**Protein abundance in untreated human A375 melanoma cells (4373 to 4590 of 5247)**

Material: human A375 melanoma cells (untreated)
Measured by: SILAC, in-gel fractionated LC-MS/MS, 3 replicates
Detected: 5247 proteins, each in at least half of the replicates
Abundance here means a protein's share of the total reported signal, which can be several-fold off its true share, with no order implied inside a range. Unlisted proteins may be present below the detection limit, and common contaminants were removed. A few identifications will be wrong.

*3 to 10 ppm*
{"gene_name": "ACP5", "description": "Tartrate-resistant acid phosphatase type 5"}
{"gene_name": "ALKBH4", "description": "Alpha-ketoglutarate-dependent dioxygenase alkB homolog 4"}
{"gene_name": "ARHGEF6", "description": "Rho guanine nucleotide exchange factor 6"}
{"gene_name": "CARNMT1", "description": "Carnosine N-methyltransferase"}
{"gene_name": "CDC42EP2", "description": "Cdc42 effector protein 2"}
{"gene_name": "EPB41", "description": "Protein 4.1"}
{"gene_name": "ETV6", "description": "Transcription factor ETV6"}
{"gene_name": "FIBP", "description": "Acidic fibroblast growth factor intracellular-binding protein"}
{"gene_name": "IRF3", "description": "Interferon regulatory factor 3"}
{"gene_name": "LNPK", "description": "Endoplasmic reticulum junction formation protein lunapark"}
{"gene_name": "MCRIP1", "description": "Mapk-regulated corepressor-interacting protein 1"}
{"gene_name": "MTG1", "description": "Mitochondrial ribosome-associated GTPase 1"}
{"gene_name": "NAXD", "description": "ATP-dependent (S)-NAD(P)H-hydrate dehydratase"}
{"gene_name": "NISCH", "description": "Nischarin"}
{"gene_name": "NKTR", "description": "NK-tumor recognition protein"}
{"gene_name": "PCBD2", "description": "Pterin-4-alpha-carbinolamine dehydratase 2"}
{"gene_name": "PI4KB", "description": "Phosphatidylinositol 4-kinase beta"}
{"gene_name": "POLR3F", "description": "DNA-directed RNA polymerase III subunit RPC6"}
{"gene_name": "PYROXD1", "description": "Pyridine nucleotide-disulfide oxidoreductase domain-containing protein 1"}
{"gene_name": "RP9", "description": "Retinitis pigmentosa 9 protein"}
{"gene_name": "SGF29", "description": "SAGA-associated factor 29"}
{"gene_name": "WIPI2", "description": "WD repeat domain phosphoinositide-interacting protein 2"}
{"gene_name": "ZFYVE16", "description": "Zinc finger FYVE domain-containing protein 16"}

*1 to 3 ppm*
{"gene": "AAGAB", "protein": "Alpha- and gamma-adaptin-binding protein p34"}
{"gene": "ABCA13", "protein": "ATP-binding cassette sub-family A member 13"}
{"gene": "AFF4", "protein": "AF4/FMR2 family member 4"}
{"gene": "AHNAK2", "protein": "Protein AHNAK2"}
{"gene": "ALDH6A1", "protein": "Methylmalonate-semialdehyde/malonate-semialdehyde dehydrogenase [acylating], mitochondrial"}
{"gene": "ALG6", "protein": "Dolichyl pyrophosphate Man9GlcNAc2 alpha-1,3-glucosyltransferase"}
{"gene": "ANAPC2", "protein": "Anaphase-promoting complex subunit 2"}
{"gene": "AP4B1", "protein": "AP-4 complex subunit beta-1"}
{"gene": "ARFRP1", "protein": "ADP-ribosylation factor-related protein 1"}
{"gene": "ARID1B", "protein": "AT-rich interactive domain-containing protein 1B"}
{"gene": "ARL6", "protein": "ADP-ribosylation factor-like protein 6"}
{"gene": "ASB6", "protein": "Ankyrin repeat and SOCS box protein 6"}
{"gene": "ATG2A", "protein": "Autophagy-related protein 2 homolog A"}
{"gene": "ATP13A3", "protein": "Polyamine-transporting ATPase 13A3"}
{"gene": "ATP6V0D2", "protein": "V-type proton ATPase subunit d 2"}
{"gene": "AVL9", "protein": "Late secretory pathway protein AVL9 homolog"}
{"gene": "BAG5", "protein": "BAG family molecular chaperone regulator 5"}
{"gene": "BCAR3", "protein": "Breast cancer anti-estrogen resistance protein 3"}
{"gene": "BLTP2", "protein": "Bridge-like lipid transfer protein family member 2"}
{"gene": "BORCS7", "protein": "BLOC-1-related complex subunit 7"}
{"gene": "BSDC1", "protein": "BSD domain-containing protein 1"}
{"gene": "C8orf82", "protein": "UPF0598 protein C8orf82"}
{"gene": "C9orf78", "protein": "Splicing factor C9orf78"}
{"gene": "CADM4", "protein": "Cell adhesion molecule 4"}
{"gene": "CAPG", "protein": "Macrophage-capping protein"}
{"gene": "CAVIN3", "protein": "Caveolae-associated protein 3"}
{"gene": "CBX8", "protein": "Chromobox protein homolog 8"}
{"gene": "CCNB1", "protein": "G2/mitotic-specific cyclin-B1"}
{"gene": "CCNDBP1", "protein": "Cyclin-D1-binding protein 1"}
{"gene": "CCNT1", "protein": "Cyclin-T1"}
{"gene": "CDKN1A", "protein": "Cyclin-dependent kinase inhibitor 1"}
{"gene": "CDKN2C", "protein": "Cyclin-dependent kinase 4 inhibitor C"}
{"gene": "CFAP36", "protein": "Cilia- and flagella-associated protein 36"}
{"gene": "CHPF", "protein": "Chondroitin sulfate synthase 2"}
{"gene": "CHST14", "protein": "Carbohydrate sulfotransferase 14"}
{"gene": "CLCN7", "protein": "H(+)/Cl(-) exchange transporter 7"}
{"gene": "CLIP2", "protein": "CAP-Gly domain-containing linker protein 2"}
{"gene": "CMTM6", "protein": "CKLF-like MARVEL transmembrane domain-containing protein 6"}
{"gene": "COA4", "protein": "Cytochrome c oxidase assembly factor 4 homolog, mitochondrial"}
{"gene": "COL4A1", "protein": "Collagen alpha-1(IV) chain"}
{"gene": "COL6A2", "protein": "Collagen alpha-2(VI) chain"}
{"gene": "COMMD3", "protein": "COMM domain-containing protein 3"}
{"gene": "CORO1A", "protein": "Coronin-1A"}
{"gene": "CORO2A", "protein": "Coronin-2A"}
{"gene": "COX19", "protein": "Cytochrome c oxidase assembly protein COX19"}
{"gene": "CRMP1", "protein": "Dihydropyrimidinase-related protein 1"}
{"gene": "CSNK1D/CSNK1E", "protein": "Casein kinase I isoform delta"}
{"gene": "CTU1", "protein": "Cytoplasmic tRNA 2-thiolation protein 1"}
{"gene": "DDX28", "protein": "Probable ATP-dependent RNA helicase DDX28"}
{"gene": "DLG1", "protein": "Disks large homolog 1"}
{"gene": "DNAJB2", "protein": "DnaJ homolog subfamily B member 2"}
{"gene": "DNLZ", "protein": "DNL-type zinc finger protein"}
{"gene": "DPCD", "protein": "Protein DPCD"}
{"gene": "DSTYK", "protein": "Dual serine/threonine and tyrosine protein kinase"}
{"gene": "EBF3/EBF2/EBF1/…", "protein": "Transcription factor COE3"}
{"gene": "ECT2L", "protein": "Epithelial cell-transforming sequence 2 oncogene-like"}
{"gene": "ENPP1", "protein": "Ectonucleotide pyrophosphatase/phosphodiesterase family member 1"}
{"gene": "EPHA3/EPHA5", "protein": "Ephrin type-A receptor 3"}
{"gene": "FADS3", "protein": "Fatty acid desaturase 3"}
{"gene": "FAM120B", "protein": "Constitutive coactivator of peroxisome proliferator-activated receptor gamma"}
{"gene": "FBXL8", "protein": "F-box/LRR-repeat protein 8"}
{"gene": "FOXK2", "protein": "Forkhead box protein K2"}
{"gene": "FRA10AC1", "protein": "Protein FRA10AC1"}
{"gene": "FUCA2", "protein": "Plasma alpha-L-fucosidase"}
{"gene": "GCFC2", "protein": "Intron Large complex component GCFC2"}
{"gene": "GLCE", "protein": "D-glucuronyl C5-epimerase"}
{"gene": "GLT8D1", "protein": "Glycosyltransferase 8 domain-containing protein 1"}
{"gene": "GPATCH1", "protein": "G patch domain-containing protein 1"}
{"gene": "GPR180", "protein": "Integral membrane protein GPR180"}
{"gene": "GRN", "protein": "Progranulin"}
{"gene": "H7C0S8", "protein": "Argininosuccinate lyase"}
{"gene": "HAUS6", "protein": "HAUS augmin-like complex subunit 6"}
{"gene": "HELLS", "protein": "Lymphoid-specific helicase"}
{"gene": "HIGD1A", "protein": "HIG1 domain family member 1A, mitochondrial"}
{"gene": "HOMER1", "protein": "Homer protein homolog 1"}
{"gene": "IMP4", "protein": "U3 small nucleolar ribonucleoprotein protein IMP4"}
{"gene": "IQSEC1/IQSEC2", "protein": "IQ motif and SEC7 domain-containing protein 1"}
{"gene": "ISCA2", "protein": "Iron-sulfur cluster assembly 2 homolog, mitochondrial"}
{"gene": "ITPR2", "protein": "Inositol 1,4,5-trisphosphate-gated calcium channel ITPR2"}
{"gene": "KIAA0319L", "protein": "Dyslexia-associated protein KIAA0319-like protein"}
{"gene": "KIF23", "protein": "Kinesin-like protein KIF23"}
{"gene": "LDAH", "protein": "Lipid droplet-associated hydrolase"}
{"gene": "LPXN", "protein": "Leupaxin"}
{"gene": "LTBP3", "protein": "Latent-transforming growth factor beta-binding protein 3"}
{"gene": "MAEA", "protein": "E3 ubiquitin-protein transferase MAEA"}
{"gene": "MAGEC2", "protein": "Melanoma-associated antigen C2"}
{"gene": "MAN2A2", "protein": "Alpha-mannosidase 2x"}
{"gene": "MAP7D1", "protein": "MAP7 domain-containing protein 1"}
{"gene": "MCM3AP", "protein": "Germinal-center associated nuclear protein"}
{"gene": "MED10", "protein": "Mediator of RNA polymerase II transcription subunit 10"}
{"gene": "MED11", "protein": "Mediator of RNA polymerase II transcription subunit 11"}
{"gene": "MED18", "protein": "Mediator of RNA polymerase II transcription subunit 18"}
{"gene": "MFSD10", "protein": "Major facilitator superfamily domain-containing protein 10"}
{"gene": "MIER1", "protein": "Mesoderm induction early response protein 1"}
{"gene": "MIS12", "protein": "Protein MIS12 homolog"}
{"gene": "MLST8", "protein": "Target of rapamycin complex subunit LST8"}
{"gene": "MLYCD", "protein": "Malonyl-CoA decarboxylase, mitochondrial"}
{"gene": "MTHFR", "protein": "Methylenetetrahydrofolate reductase (NADPH)"}
{"gene": "MTMR2", "protein": "Phosphatidylinositol-3,5-bisphosphate 3-phosphatase MTMR2"}
{"gene": "NCAPG2", "protein": "Condensin-2 complex subunit G2"}
{"gene": "NCKIPSD", "protein": "NCK-interacting protein with SH3 domain"}
{"gene": "NCOA5", "protein": "Nuclear receptor coactivator 5"}
{"gene": "NDUFAF5", "protein": "Arginine-hydroxylase NDUFAF5, mitochondrial"}
{"gene": "NEURL4", "protein": "Neuralized-like protein 4"}
{"gene": "NHEJ1", "protein": "Non-homologous end-joining factor 1"}
{"gene": "NOL12", "protein": "Nucleolar protein 12"}
{"gene": "NOL4L", "protein": "Nucleolar protein 4-like"}
{"gene": "NOL6", "protein": "Nucleolar protein 6"}
{"gene": "NOTCH2", "protein": "Neurogenic locus notch homolog protein 2"}
{"gene": "NUDT9", "protein": "ADP-ribose pyrophosphatase, mitochondrial"}
{"gene": "OBSL1", "protein": "Obscurin-like protein 1"}
{"gene": "ORC3", "protein": "Origin recognition complex subunit 3"}
{"gene": "OSBPL1A", "protein": "Oxysterol-binding protein-related protein 1"}
{"gene": "PAN2", "protein": "PAN2-PAN3 deadenylation complex catalytic subunit PAN2"}
{"gene": "PATL1", "protein": "Protein PAT1 homolog 1"}
{"gene": "PBRM1", "protein": "Protein polybromo-1"}
{"gene": "PCNT", "protein": "Pericentrin"}
{"gene": "PDE4DIP", "protein": "Myomegalin"}
{"gene": "PDK3", "protein": "[Pyruvate dehydrogenase (acetyl-transferring)] kinase isozyme 3, mitochondrial"}
{"gene": "PDZD11", "protein": "PDZ domain-containing protein 11"}
{"gene": "PEX1", "protein": "Peroxisomal ATPase PEX1"}
{"gene": "PIP4K2B", "protein": "Phosphatidylinositol 5-phosphate 4-kinase type-2 beta"}
{"gene": "PLSCR3", "protein": "Phospholipid scramblase 3"}
{"gene": "PLXNA1/PLXNA3", "protein": "Plexin-A1"}
{"gene": "POLR3G", "protein": "DNA-directed RNA polymerase III subunit RPC7"}
{"gene": "POP4", "protein": "Ribonuclease P protein subunit p29"}
{"gene": "PRPF39", "protein": "Pre-mRNA-processing factor 39"}
{"gene": "PTPRG", "protein": "Receptor-type tyrosine-protein phosphatase gamma"}
{"gene": "PWP2", "protein": "Periodic tryptophan protein 2 homolog"}
{"gene": "QPCTL", "protein": "Glutaminyl-peptide cyclotransferase-like protein"}
{"gene": "RAB31", "protein": "Ras-related protein Rab-31"}
{"gene": "RAB7B", "protein": "Ras-related protein Rab-7b"}
{"gene": "RAC3", "protein": "Ras-related C3 botulinum toxin substrate 3"}
{"gene": "RAPH1", "protein": "Ras-associated and pleckstrin homology domains-containing protein 1"}
{"gene": "RB1CC1", "protein": "RB1-inducible coiled-coil protein 1"}
{"gene": "RBCK1", "protein": "RanBP-type and C3HC4-type zinc finger-containing protein 1"}
{"gene": "RBM5", "protein": "RNA-binding protein 5"}
{"gene": "RFTN1", "protein": "Raftlin"}
{"gene": "RING1", "protein": "E3 ubiquitin-protein ligase RING1"}
{"gene": "RINT1", "protein": "RAD50-interacting protein 1"}
{"gene": "RPUSD3", "protein": "Mitochondrial mRNA pseudouridine synthase RPUSD3"}
{"gene": "SCRN3", "protein": "Secernin-3"}
{"gene": "SELENOO", "protein": "Protein adenylyltransferase SelO, mitochondrial"}
{"gene": "SELENOS", "protein": "Selenoprotein S"}
{"gene": "SGSH", "protein": "N-sulphoglucosamine sulphohydrolase"}
{"gene": "SHARPIN", "protein": "Sharpin"}
{"gene": "SIAE", "protein": "Sialate O-acetylesterase"}
{"gene": "SIN3B", "protein": "Paired amphipathic helix protein Sin3b"}
{"gene": "SIRT3", "protein": "NAD-dependent protein deacetylase sirtuin-3, mitochondrial"}
{"gene": "SLC35F6", "protein": "Solute carrier family 35 member F6"}
{"gene": "SLC50A1", "protein": "Sugar transporter SWEET1"}
{"gene": "SMG5", "protein": "Nonsense-mediated mRNA decay factor SMG5"}
{"gene": "SMIM20", "protein": "Small integral membrane protein 20"}
{"gene": "SNX17", "protein": "Sorting nexin-17"}
{"gene": "SPNS1", "protein": "Protein spinster homolog 1"}
{"gene": "SSBP4/SSBP2", "protein": "Single-stranded DNA-binding protein 4"}
{"gene": "STARD3NL", "protein": "STARD3 N-terminal-like protein"}
{"gene": "SUZ12", "protein": "Polycomb protein SUZ12"}
{"gene": "SYT1", "protein": "Synaptotagmin-1"}
{"gene": "TBP/TBPL2", "protein": "TATA-box-binding protein"}
{"gene": "TDRKH", "protein": "Tudor and KH domain-containing protein"}
{"gene": "TIMM10B", "protein": "Mitochondrial import inner membrane translocase subunit Tim10 B"}
{"gene": "TMEM181", "protein": "Transmembrane protein 181"}
{"gene": "TMEM201", "protein": "Transmembrane protein 201"}
{"gene": "TMEM209", "protein": "Transmembrane protein 209"}
{"gene": "TMEM222", "protein": "Transmembrane protein 222"}
{"gene": "TMEM259", "protein": "Membralin"}
{"gene": "TMEM63A", "protein": "Mechanosensitive cation channel TMEM63A"}
{"gene": "TOMM6", "protein": "Mitochondrial import receptor subunit TOM6 homolog"}
{"gene": "TPRKB", "protein": "EKC/KEOPS complex subunit TPRKB"}
{"gene": "TRAF6", "protein": "TNF receptor-associated factor 6"}
{"gene": "TRIM27", "protein": "Zinc finger protein RFP"}
{"gene": "TRPT1", "protein": "tRNA 2'-phosphotransferase 1"}
{"gene": "TSC2", "protein": "Tuberin"}
{"gene": "TSPYL2", "protein": "Testis-specific Y-encoded-like protein 2"}
{"gene": "TSR3", "protein": "18S rRNA aminocarboxypropyltransferase"}
{"gene": "TTYH3", "protein": "Protein tweety homolog 3"}
{"gene": "TXNL4B", "protein": "Thioredoxin-like protein 4B"}
{"gene": "UBIAD1", "protein": "UbiA prenyltransferase domain-containing protein 1"}
{"gene": "UBR3", "protein": "E3 ubiquitin-protein ligase UBR3"}
{"gene": "UNC79", "protein": "Protein unc-79 homolog"}
{"gene": "UTP15", "protein": "U3 small nucleolar RNA-associated protein 15 homolog"}
{"gene": "VPS26C", "protein": "Vacuolar protein sorting-associated protein 26C"}
{"gene": "WASHC3", "protein": "WASH complex subunit 3"}
{"gene": "WDR41", "protein": "WD repeat-containing protein 41"}
{"gene": "WDR47", "protein": "WD repeat-containing protein 47"}
{"gene": "WDR7", "protein": "WD repeat-containing protein 7"}
{"gene": "WIPI1", "protein": "WD repeat domain phosphoinositide-interacting protein 1"}
{"gene": "XPNPEP3", "protein": "Xaa-Pro aminopeptidase 3"}
{"gene": "YTHDF1", "protein": "YTH domain-containing family protein 1"}
{"gene": "ZC3H7B", "protein": "Zinc finger CCCH domain-containing protein 7B"}
{"gene": "ZCCHC3", "protein": "Zinc finger CCHC domain-containing protein 3"}
{"gene": "ZNF24", "protein": "Zinc finger protein 24"}
{"gene": "ZNFX1", "protein": "NFX1-type zinc finger-containing protein 1"}
{"gene": "ZYG11B", "protein": "Protein zyg-11 homolog B"}